**LAMC1 Laminin subunit gamma-1, Homo sapiens (entries 1 to 253 of 1266)**

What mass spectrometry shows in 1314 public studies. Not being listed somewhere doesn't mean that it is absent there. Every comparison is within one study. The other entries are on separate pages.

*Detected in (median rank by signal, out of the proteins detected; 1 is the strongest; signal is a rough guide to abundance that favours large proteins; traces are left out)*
- midbrain organoids	rank 2 of 6300 (1 study)
- inner limiting membrane	rank 2 of 670 (1 study)
- epiretinal membrane	rank 7 of 1200 (1 study)
- placental villi (Homo sapiens with Zika virus)	rank 20 of 3200 (1 study)
- lens capsule	rank 10 of 680 (2 studies, 10 to 11)
- iris	rank 22 of 2800 (1 study)
- placental villi	rank 26 of 3200 (1 study)
- temporal artery	rank 35 of 4200 (1 study)
- glomerulus	rank 23 of 1400 (5 studies, 16 to 47)
- choroid plexus organoids	rank 48 of 6300 (1 study)
- synovial membrane	rank 52 of 7000 (1 study)
- occipital artery	rank 47 of 4200 (1 study)
- trigeminal ganglion	rank 35 of 2300 (1 study)
- pancreatic neuroendocrine neoplasm	rank 62 of 7000 (1 study)
- cardiac microtissues	rank 41 of 2800 (1 study)
- ovarian clear cell carcinoma cells	rank 66 of 6100 (1 study)
- kidney tubulointerstitium	rank 71 of 6800 (1 study)
- cardiac organoids	rank 54 of 3900 (1 study)
- craniopharyngioma	rank 53 of 3600 (1 study)
- patient-derived tumoroids	rank 72 of 6600 (1 study)
- BeWo b30 cells	rank 57 of 4000 (1 study)
- glomeruli	rank 22 of 610 (4 studies, 16 to 46)
- coronary artery	rank 31 of 880 (1 study)
- ovarian carcinoma	rank 70 of 4400 (1 study)
- tumor	rank 88 of 6200 (1 study)
- lentoid bodies	rank 110 of 8700 (1 study)
- decidua	rank 54 of 1900 (1 study)
- thoracic aorta	rank 100 of 6800 (1 study)
- hepatocyte-like cells	rank 75 of 3300 (1 study)
- iPSC-derived cardioids	rank 92 of 4600 (1 study)
- sural nerve	rank 46 of 920 (1 study)
- prostate tumor xenograft	rank 61 of 1500 (1 study)
- mammary gland	rank 51 of 950 (1 study)
- subcutaneous adipose tissue	rank 97 of 3100 (4 studies, 80 to 120)
- hepatic progenitor cells	rank 110 of 3400 (1 study)
- breast lobules	rank 56 of 900 (1 study)
- anterior lens capsule	rank 140 of 5500 (1 study)
- renal proximal tubular epithelial cells (Homo sapiens with BK polyomavirus)	rank 160 of 7500 (1 study)
- renal proximal tubular epithelial cells	rank 170 of 7500 (1 study)
- retinal pigment epithelium	rank 170 of 7100 (1 study)
- tubulointerstitium	rank 71 of 1300 (1 study)
- lung fibroblasts on scaffold	rank 40 of 390 (1 study)
- osteoblasts	rank 170 of 7100 (1 study)
- thyroid gland	rank 130 of 4000 (3 studies, 130 to 780)
- SF188 cells	rank 110 of 2800 (1 study)
- visceral adipose tissue	rank 100 of 2300 (3 studies, 70 to 110)
- uterosacral ligament	rank 63 of 870 (1 study)
- nasal mucosa	rank 110 of 2400 (2 studies, 79 to 140)
- umbilical artery	rank 50 of 500 (1 study)
- lymph node perfusate	rank 90 of 1500 (1 study)
- chorionic villi	rank 80 of 1100 (2 studies, 22 to 140)
- iPSC-derived retinal pigment epithelium	rank 210 of 7600 (1 study)
- cerebral arteries	rank 50 of 430 (1 study)
- embryo	rank 84 of 1200 (1 study)
- HFFF2 cells	rank 200 of 6700 (1 study)
- naive pluripotent stem cells	rank 160 of 4300 (1 study)
- iPSC-derived astrocytes	rank 210 of 6800 (4 studies, 130 to 260)
- iPSC-derived astrocytes (Homo sapiens with JC polyomavirus)	rank 230 of 7600 (1 study)
- gastric tumor stroma	rank 110 of 1500 (1 study)
- outer annulus fibrosus	rank 110 of 1500 (1 study)
- intestinal organoid monolayers (Homo sapiens with microbial community)	rank 230 of 6300 (1 study)
- HK-2 cells (Homo sapiens with Severe acute respiratory syndrome coronavirus 2)	rank 190 of 4300 (1 study)
- pericytes (Homo sapiens with Severe acute respiratory syndrome coronavirus 2)	rank 230 of 6500 (1 study)
- CHLA-266 cells	rank 150 of 2700 (1 study)
- HFFF-TERT fibroblasts (Homo sapiens with human cytomegalovirus)	rank 220 of 5800 (1 study)
- adipocytes	rank 180 of 3700 (2 studies, 120 to 230)
- myospheres	rank 150 of 2500 (1 study)
- vestibular schwannoma	rank 69 of 530 (1 study)
- heart left ventricle	rank 170 of 3100 (5 studies, 120 to 450)
- exocrine pancreas parenchyma	rank 150 of 2500 (1 study)
- RH36 cells	rank 200 of 4300 (1 study)
- 3D bone model	rank 180 of 3300 (1 study)
- colon submucosa/wall	rank 170 of 3000 (1 study)
- MD55A3 cells	rank 280 of 7700 (1 study)
- paraganglioma	rank 190 of 3500 (1 study)
- olfactory mucosa	rank 190 of 3300 (1 study)
- pancreatic tumor	rank 230 of 5100 (4 studies, 110 to 270)
- mitral valve	rank 140 of 1900 (2 studies, 120 to 160)
- breast	rank 160 of 2300 (6 studies, 69 to 230)
- alveolar type 2 epithelial cells	rank 170 of 2600 (1 study)
- cortical neurons	rank 160 of 2200 (1 study)
- intracranial artery	rank 70 of 420 (1 study)
- skin dermal-epidermal junction	rank 100 of 920 (1 study)
- urinary bladder	rank 190 of 3100 (2 studies, 190 to 200)
- fibroblasts (Homo sapiens with Human betaherpesvirus 5)	rank 290 of 6900 (1 study)
- SGBS preadipocytes	rank 180 of 2600 (1 study)
- myocardium	rank 190 of 2800 (1 study)
- pericytes (Homo sapiens with Human immunodeficiency virus 1 with Severe acute respiratory syndrome coronavirus 2)	rank 290 of 6500 (1 study)
- placenta barrier model	rank 300 of 7000 (1 study)
- 1BR3-hTERT cells	rank 320 of 7400 (1 study)
- NT2-D1 cells	rank 260 of 4800 (1 study)
- head and neck squamous cell carcinoma tumor	rank 360 of 9200 (1 study)
- thyroid	rank 160 of 1900 (3 studies, 130 to 740)
- interventricular septum	rank 280 of 5400 (1 study)
- iPSC-derived endothelial cells	rank 310 of 6700 (1 study)
- pleura	rank 290 of 5500 (1 study)
- mesangial cells	rank 320 of 6800 (1 study)
- astrocytes (Homo sapiens with Severe acute respiratory syndrome coronavirus 2)	rank 290 of 5600 (1 study)
- appendix	rank 180 of 2000 (1 study)
- right atrial appendage	rank 250 of 3900 (1 study)
- semen	rank 110 of 720 (1 study)
- colon	rank 270 of 4300 (8 studies, middle half 240 to 740)
- endometrial organoids	rank 130 of 1100 (1 study)
- cholangiocytes	rank 360 of 7500 (1 study)
- left ventricle	rank 300 of 5000 (5 studies, 140 to 460)
- astrocytes (Homo sapiens with Human immunodeficiency virus 1 with Severe acute respiratory syndrome coronavirus 2)	rank 320 of 5600 (1 study)
- pancreatic tumor stroma	rank 190 of 1900 (1 study)
- left ventricle myocardium	rank 220 of 2700 (3 studies, 120 to 550)
- dermis	rank 210 of 2300 (3 studies, 34 to 820)
- prostate	rank 220 of 2500 (5 studies, 65 to 1100)
- heart	rank 220 of 2400 (6 studies, 80 to 520)
- valve interstitial cells	rank 390 of 7600 (1 study)
- kidney organoids	rank 280 of 3800 (2 studies, 280 to 290)
- medulla-derived Silk-Ovarioids	rank 110 of 580 (1 study)
- bone marrow stromal stem cells	rank 280 of 3700 (1 study)
- pancreatic stroma	rank 210 of 2000 (1 study)
- MRC-5 cells (Homo sapiens with Simian adenovirus Y25 with Severe acute respiratory syndrome coronavirus 2)	rank 360 of 5900 (1 study)
- skeletal muscle myotubes	rank 270 of 3400 (2 studies, 150 to 400)
- proximal tubular epithelial cells	rank 370 of 6400 (1 study)
- lymph node	rank 210 of 2000 (1 study)
- kidney cortex	rank 320 of 4600 (2 studies, 300 to 350)
- BT-20 cells	rank 430 of 8100 (1 study)
- pericytes	rank 390 of 6500 (1 study)
- medulloblastoma	rank 440 of 7700 (2 studies, 290 to 580)
- RMG-1 cells	rank 250 of 2500 (1 study)
- lymph	rank 80 of 250 (1 study)
- muscle-tendon tissue	rank 280 of 3000 (1 study)
- HLE-B3 cells	rank 350 of 4600 (1 study)
- cortex-derived Silk-Ovarioids	rank 130 of 580 (1 study)
- pancreatic duct-like organoids	rank 390 of 5200 (2 studies, 180 to 590)
- peripheral nerve	rank 120 of 450 (1 study)
- SCC13 cells	rank 360 of 4400 (1 study)
- H9 embryonic stem cells	rank 370 of 4600 (1 study)
- endothelial cells	rank 360 of 4300 (1 study)
- endothelial colony forming cells	rank 510 of 8300 (1 study)
- pancreatic islets	rank 380 of 4700 (3 studies, 230 to 1800)
- fibroblasts (Homo sapiens with Murine respirovirus)	rank 480 of 7300 (1 study)
- iPSC-derived cardiac cells	rank 470 of 6800 (1 study)
- GSC456 glioblastoma stem cells	rank 480 of 7000 (1 study)
- brain capillary	rank 110 of 390 (1 study)
- meninges	rank 300 of 2800 (2 studies, 120 to 490)
- metastatic pancreatic ductal adenocarcinoma tumor	rank 490 of 7000 (1 study)
- kidney tubular epithelial cells	rank 560 of 9200 (1 study)
- HMC3 cells	rank 530 of 8100 (2 studies, 380 to 680)
- colon organoids	rank 510 of 7500 (1 study)
- KYSE-270 cells	rank 540 of 8300 (1 study)
- hepatic stellate cells	rank 480 of 6400 (1 study)
- blood outgrowth endothelial cells	rank 560 of 8300 (1 study)
- embryoid bodies	rank 520 of 7200 (1 study)
- amnion	rank 280 of 2100 (1 study)
- prefrontal cortex	rank 570 of 8500 (1 study)
- iPSC-derived cardiomyocyte differentiation culture	rank 410 of 4400 (1 study)
- kidney	rank 340 of 3000 (9 studies, middle half 190 to 440)
- lung adenocarcinoma cells	rank 480 of 5600 (3 studies, 290 to 1600)
- lung	rank 360 of 3100 (11 studies, middle half 240 to 490)
- colon mucosa	rank 400 of 3700 (4 studies, 290 to 740)
- trophoblast stem cells	rank 470 of 5200 (2 studies, 210 to 730)
- medulloblastoma tumor	rank 600 of 8300 (1 study)
- right atrium	rank 480 of 5200 (2 studies, 440 to 510)
- Huh7 cells (Homo sapiens with Severe acute respiratory syndrome coronavirus 2)	rank 510 of 5900 (2 studies, 88 to 930)
- liver sinusoidal endothelial cells	rank 560 of 6800 (1 study)
- kidney tubules	rank 480 of 5000 (1 study)
- femoral artery	rank 420 of 3600 (1 study)
- trophectoderm-like cells	rank 640 of 8600 (1 study)
- pancreatic tumor epithelium	rank 390 of 3200 (1 study)
- IGROV1 cells	rank 500 of 5200 (1 study)
- left atrium	rank 510 of 5300 (1 study)
- N/TERT-1 keratinocytes	rank 580 of 6900 (1 study)
- prostate cancer organoids	rank 590 of 7100 (1 study)
- induced hepatocytes	rank 540 of 5900 (1 study)
- skeletal muscle	rank 330 of 2100 (17 studies, middle half 220 to 490)
- lung tumor	rank 490 of 4700 (5 studies, 280 to 730)
- DKFZ-BT40 cells	rank 540 of 5600 (1 study)
- HEK293 Flp-In cells	rank 660 of 8400 (1 study)
- HFFF-TERT fibroblasts (Homo sapiens with Human betaherpesvirus 5)	rank 600 of 7000 (2 studies, 360 to 840)
- brain microvascular endothelial cells	rank 510 of 4900 (5 studies, 390 to 1300)
- HSMM-C3 cells	rank 470 of 4100 (1 study)
- internal thoracic artery endothelial cells	rank 400 of 3000 (1 study)
- hTERT RPE-1 cells	rank 620 of 7100 (3 studies, 480 to 1500)
- amniotic fluid cells	rank 310 of 1800 (3 studies, 270 to 1100)
- skull	rank 480 of 4200 (2 studies, 260 to 700)
- MRC-5 cells	rank 440 of 3500 (3 studies, 310 to 1400)
- HFFF-TERT fibroblasts	rank 620 of 6900 (2 studies, 280 to 970)
- adrenal medulla	rank 370 of 2400 (1 study)
- BJ-5ta cells	rank 610 of 6400 (1 study)
- aortic endothelial cells	rank 610 of 6100 (2 studies, 320 to 890)
- motor cortex	rank 430 of 3000 (1 study)
- Caki-2 cells	rank 450 of 3300 (1 study)
- iPSC-derived cardiomyocytes	rank 530 of 4600 (8 studies, middle half 370 to 930)
- RPTEC/TERT1 cells	rank 500 of 4000 (1 study)
- A549-hACE2 cells	rank 650 of 6700 (1 study)
- bone marrow mesenchymal stem cells	rank 590 of 5500 (2 studies, 520 to 660)
- Hep3B2.1-7 cells	rank 650 of 6600 (1 study)
- SW1710 cells	rank 400 of 2500 (1 study)
- colorectal cancer organoids	rank 640 of 6200 (1 study)
- HFFF-TERT fibroblasts (Homo sapiens with Vaccinia virus)	rank 680 of 6900 (2 studies, 250 to 1100)
- Caki-1 cells	rank 430 of 2800 (2 studies, 310 to 550)
- Flp-In T-REx 293 cells	rank 750 of 8300 (1 study)
- carotid atherosclerotic plaque	rank 450 of 3000 (2 studies, 410 to 500)
- skin	rank 460 of 3200 (10 studies, middle half 310 to 680)
- arterial media	rank 220 of 670 (1 study)
- Hs 578T cells	rank 630 of 5600 (2 studies, 240 to 1000)
- A549-hACE2 cells (Homo sapiens with Severe acute respiratory syndrome coronavirus 2)	rank 690 of 6700 (1 study)
- mesenchymal stem cells	rank 580 of 4800 (4 studies, 92 to 990)
- adrenal gland	rank 670 of 6300 (3 studies, 160 to 850)
- breast tumor	rank 480 of 3200 (7 studies, 390 to 1300)
- metastatic tumor	rank 390 of 2100 (1 study)
- glioblastoma	rank 480 of 3200 (7 studies, 200 to 930)
- meningioma	rank 340 of 1600 (2 studies, 55 to 630)
- retina	rank 550 of 4100 (2 studies, 280 to 820)
- ACHN cells	rank 510 of 3400 (1 study)
- CA1 region of hippocampus	rank 640 of 5300 (1 study)
- fibroblastic foci	rank 390 of 2000 (2 studies, 220 to 570)
- premotor cortex	rank 540 of 3700 (1 study)
- H226 cells	rank 500 of 3100 (1 study)
- WM239A cells	rank 750 of 7200 (1 study)
- 1321N1 cells	rank 920 of 11000 (1 study)
- stem cell-derived cardiomyocyte aggregates	rank 560 of 4000 (1 study)
- BT-549 cells	rank 680 of 5900 (4 studies, 150 to 970)
- iPSC-derived myoblasts	rank 680 of 5700 (1 study)
- oral squamous cell carcinoma tissue	rank 370 of 1700 (1 study)
- HFFF2 cells (Homo sapiens with Human betaherpesvirus 5)	rank 740 of 6800 (1 study)
- KGN cells	rank 580 of 4100 (3 studies, 170 to 1200)
- urothelial cells	rank 780 of 7500 (1 study)
- trophectoderm stem cells	rank 500 of 3000 (1 study)
- ChiPS4 cells	rank 560 of 3900 (1 study)
- cardiac endothelial cells	rank 840 of 8400 (1 study)
- articular cartilage	rank 560 of 3800 (2 studies, 260 to 860)
- outer foreskin	rank 220 of 600 (1 study)
- Burkitt lymphoma tumor	rank 640 of 4900 (1 study)
- HPNE cells	rank 650 of 4900 (1 study)
- liver endothelial cells	rank 850 of 8400 (1 study)
- DKFZ-BT66 cells	rank 700 of 5700 (1 study)
- coronary artery smooth muscle cells	rank 560 of 3600 (2 studies, 470 to 640)
- NBL-S cells	rank 580 of 3900 (1 study)
- SK-OV-3 cells	rank 580 of 3900 (5 studies, 88 to 1900)
- UPMM2 cells	rank 510 of 3000 (1 study)
- inner foreskin	rank 230 of 580 (1 study)
- bile duct	rank 500 of 2800 (2 studies, 420 to 570)
- ovarian tumor	rank 810 of 7300 (3 studies, 270 to 1600)
- entorhinal cortex	rank 660 of 4800 (1 study)
- high-grade glioma	rank 560 of 3500 (2 studies, 320 to 790)
- cultured breast cell line	rank 790 of 6900 (1 study)
- HFF-1 cells (Homo sapiens with Human betaherpesvirus 5)	rank 680 of 5100 (1 study)
- exocrine pancreas	rank 730 of 5800 (2 studies, 280 to 1200)
- RD cells	rank 850 of 7700 (2 studies, 82 to 1600)
- astrocytes	rank 620 of 4000 (3 studies, 220 to 1100)
- KURAMOCHI cells	rank 700 of 5100 (1 study)
- Hs68 cells	rank 340 of 1200 (1 study)
- A549 cells (Homo sapiens with Simian adenovirus Y25 with Severe acute respiratory syndrome coronavirus 2)	rank 800 of 6400 (1 study)
- hippocampus	rank 640 of 4200 (3 studies, 620 to 1300)
- Flp-In 293 cells	rank 870 of 7700 (1 study)
- ileum	rank 590 of 3500 (1 study)